Protein content of male mouse urine before hormone pellet implantation

Urine was collected from adult male mice in metabolic cages before they received a steroid hormone pellet. The pellet is used to induce prostate enlargement and bladder outlet obstruction resembling benign prostatic hyperplasia. Proteins above about 3 kDa were retained on a filter, digested and measured by label-free mass spectrometry.

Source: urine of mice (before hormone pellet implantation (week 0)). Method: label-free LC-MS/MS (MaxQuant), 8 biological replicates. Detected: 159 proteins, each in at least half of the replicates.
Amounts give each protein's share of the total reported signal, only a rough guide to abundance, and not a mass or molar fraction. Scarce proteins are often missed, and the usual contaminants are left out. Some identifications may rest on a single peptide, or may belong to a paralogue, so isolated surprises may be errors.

rank	symbol	description	amount (ppm)
1	Mup2	Major urinary protein 2	580000
2	Mup3	Major urinary protein 3	93000
3	Mup6	Major urinary protein 6	87000
4	Mup17	Major urinary protein 17	71000
5	Mup20	Major urinary protein 20	66000
6	Mup1	Major urinary protein 1	54000
7	Cfd	Complement factor D	13000
8	Klk1	Kallikrein-1	9500
9	Ly6c1	Lymphocyte antigen 6C1	5200
10	Ptgds	Prostaglandin-H2 D-isomerase	3200
11	Umod	Uromodulin	2800
12	Alb	Albumin	2800
13	Mep1a	Meprin A subunit alpha	1800
14	Dnase1	Deoxyribonuclease-1	1100
15	Egf	Pro-epidermal growth factor	1100
16	Ly6d	Lymphocyte antigen 6D	930
17	Ly6a	Lymphocyte antigen 6A-2/6E-1	910
18	Napsa	Napsin-A	890
19	Galnt7	N-acetylgalactosaminyltransferase 7	780
20	Psap	Prosaposin	660
21	Spp1	Osteopontin	360
22	Ctse	Cathepsin E	340
23	Amy2a5	Pancreatic alpha-amylase 2a5	270
24	Ambp	Protein AMBP	270
25	Spink1	Serine protease inhibitor Kazal-type 1	260
26	Clu	Clusterin	250
27	Sod1	Superoxide dismutase [Cu-Zn]	220
28	Kap	Kidney androgen-regulated protein	210
29	Tff1	Trefoil factor 1	210
30	Wfdc2	WAP four-disulfide core domain protein 2	180
31	Scgb2b20	Secretoglobin family 2B member 20	140
32	Glycam1	Glycosylation-dependent cell adhesion molecule 1	130
33	Igkc	Immunoglobulin kappa constant	120
34	Obp1a	Odorant-binding protein 1a	120
35	P01878	Ig alpha chain C region	110
36	Lyve1	Lymphatic vessel endothelial hyaluronic acid receptor 1	110
37	Hamp2	Hepcidin-2	100
38	P01843	Ig lambda-1 chain C region	97
39	Sod3	Extracellular superoxide dismutase [Cu-Zn]	97
40	Wfdc21	Protein Wfdc21	95
41	Cd59a	CD59A glycoprotein	91
42	Ca6	Carbonic anhydrase 6	86
43	Ly6c2	Lymphocyte antigen 6C2	85
44	Ccdc157	Coiled-coil domain-containing protein 157	77
45	Chia	Acidic mammalian chitinase	77
46	Ly86	Lymphocyte antigen 86	76
47	Ctbs	Di-N-acetylchitobiase	70
48	Orm1	Alpha-1-acid glycoprotein 1	69
49	Cdh1	Cadherin-1	67
50	Tff2	Trefoil factor 2	67
51	Leg1	Protein LEG1 homolog	65
52	Defa29	Alpha-defensin 29	62
53	Obp2a	Odorant-binding protein 2a	60
54	Obp1b	Odorant-binding protein 1b	59
55	Cela3b	Chymotrypsin-like elastase family member 3B	57
56	Grn	Progranulin	55
57	H4c1	Histone H4	49
58	Gm2a	Ganglioside GM2 activator	48
59	Mup5	Major urinary protein 5	48
60	Apod	Apolipoprotein D	43
61	P06330	Ig heavy chain V region AC38 205.12	41
62	Serpina1d	Alpha-1-antitrypsin 1-4	41
63	Ces1c	Carboxylesterase 1C	40
64	Mup4	Major urinary protein 4	36
65	Tf	Serotransferrin	35
66	Kng1	Kininogen-1	34
67	Prss8	Prostasin	32
68	H3-3a	Histone H3.3	32
69	Ifnar2	Interferon alpha/beta receptor 2	32
70	Pigr	Polymeric immunoglobulin receptor	29
71	Jchain	Immunoglobulin J chain	28
72	Galns	N-acetylgalactosamine-6-sulfatase	25
73	Muc2	Mucin-2	23
74	Sh3bgrl3	SH3 domain-binding glutamic acid-rich-like protein 3	23
75	Lrp2	Low-density lipoprotein receptor-related protein 2	23
76	Gp2	Pancreatic secretory granule membrane major glycoprotein GP2	22
77	F2	Prothrombin	22
78	Actg1	Actin, cytoplasmic 2	22
79	Psca	Prostate stem cell antigen	21
80	Tbc1d20	TBC1 domain family member 20	20
81	Mep1b	Meprin A subunit beta	20
82	Ctsa	Lysosomal protective protein	19
83	Glb1	Beta-galactosidase	19
84	Dpp7	Dipeptidyl peptidase 2	19
85	Cd44	CD44 antigen	19
86	Gpx6	Glutathione peroxidase 6	18
87	P01723	Ig lambda-1 chain V region	16
88	Uba52	Ubiquitin-ribosomal protein eL40 fusion protein	14
89	Serpina1c	Alpha-1-antitrypsin 1-3	14
90	Scgb2b2	Secretoglobin family 2B member 2	13
91	Ear1	Eosinophil cationic protein 1	12
92	Vcam1	Vascular cell adhesion protein 1	12
93	Serpina3k	Serine protease inhibitor A3K	12
94	Cd27	CD27 antigen	11
95	Vdac1	Non-selective voltage-gated ion channel VDAC1	11
96	Col1a1	Collagen alpha-1(I) chain	10
97	Hpx	Hemopexin	10
98	Il18bp	Interleukin-18-binding protein	9.7
99	Hist1h2bp	Histone H2B type 1-P	9.6
100	Ctsz	Cathepsin Z	9.1
101	Cfb	Complement factor B	8.9
102	Flnb	Filamin-B	8.6
103	Ca1	Carbonic anhydrase 1	8.1
104	Wfdc12	WAP four-disulfide core domain protein 12	7.4
105	Anapc7	Anaphase-promoting complex subunit 7	7.1
106	Cdh13	Cadherin-13	6.9
107	Rab44	Ras-related protein Rab-44	6.8
108	F10	Coagulation factor X	6.8
109	Rnaset2b	Ribonuclease T2-B	6.7
110	Vwa3a	von Willebrand factor A domain-containing protein 3A	6.3
111	Ahsg	Alpha-2-HS-glycoprotein	5.9
112	Gns	N-acetylglucosamine-6-sulfatase	5.8
113	Gaa	Lysosomal alpha-glucosidase	5.7
114	Cpa1	Carboxypeptidase A1	5.4
115	Camp	Cathelicidin antimicrobial peptide	5.4
116	Plg	Plasminogen	5.2
117	Rrp9	U3 small nucleolar RNA-interacting protein 2	5.1
118	Hexb	Beta-hexosaminidase subunit beta	5.1
119	Pzp	Pregnancy zone protein	5.1
120	Vnn1	Pantetheinase	5
121	Anpep	Aminopeptidase N	4.5
122	Aldh18a1	Delta-1-pyrroline-5-carboxylate synthase	4.3
123	Fn1	Fibronectin	4.2
124	H2-Q10	H-2 class I histocompatibility antigen, Q10 alpha chain	4.1
125	Ctsh	Pro-cathepsin H	4
126	Fezf2	Fez family zinc finger protein 2	4
127	Aox4	Aldehyde oxidase 4	3.8
128	Ace	Angiotensin-converting enzyme	3.6
129	Afm	Afamin	3.4
130	Ceacam1	Cell adhesion molecule CEACAM1	3.2
131	Krt8	Keratin, type II cytoskeletal 8	2.7
132	Abcc1	Multidrug resistance-associated protein 1	2.5
133	Efemp1	EGF-containing fibulin-like extracellular matrix protein 1	2.4
134	Gapdh	Glyceraldehyde-3-phosphate dehydrogenase	2.2
135	Pdzk1	Na(+)/H(+) exchange regulatory cofactor NHE-RF3	1.9
136	Iqsec1	IQ motif and SEC7 domain-containing protein 1	1.8
137	Hp	Haptoglobin	1.6
138	Icam1	Intercellular adhesion molecule 1	1.5
139	Lgals3bp	Galectin-3-binding protein	1.5
140	Nucb1	Nucleobindin-1	1.4
141	Ctsb	Cathepsin B	1.3
142	Ca2	Carbonic anhydrase 2	1.3
143	Axl	Tyrosine-protein kinase receptor UFO	1.2
144	Qsox1	Sulfhydryl oxidase 1	1.2
145	Ywhaz	14-3-3 protein zeta/delta	1.1
146	Lamp1	Lysosome-associated membrane glycoprotein 1	1.1
147	Plbd2	Putative phospholipase B-like 2	1
148	Asah1	Acid ceramidase	1
149	Hspa8	Heat shock cognate 71 kDa protein	0.9
150	Dnpep	Aspartyl aminopeptidase	0.88
151	Phlpp1	PH domain leucine-rich repeat-containing protein phosphatase 1	0.88
152	Cubn	Cubilin	0.85
153	Col12a1	Collagen alpha-1(XII) chain	0.83
154	Enpp2	Autotaxin	0.83
155	Tpi1	Triosephosphate isomerase	0.67
156	Cfap54	Cilia- and flagella-associated protein 54	0.66
157	Cp	Ceruloplasmin	0.56
158	Abca13	ATP-binding cassette sub-family A member 13	0.14
159	Hspg2	Basement membrane-specific heparan sulfate proteoglycan core protein	0.048

Major urinary proteins, the pheromone-carrying lipocalins that male mice excrete in large amounts, dominate the list. Kidney-derived proteins such as uromodulin, kallikrein-1 and pro-EGF follow. Urine deposited in a cage can pick up material from feed, feces or saliva, which may explain proteins such as pancreatic amylase.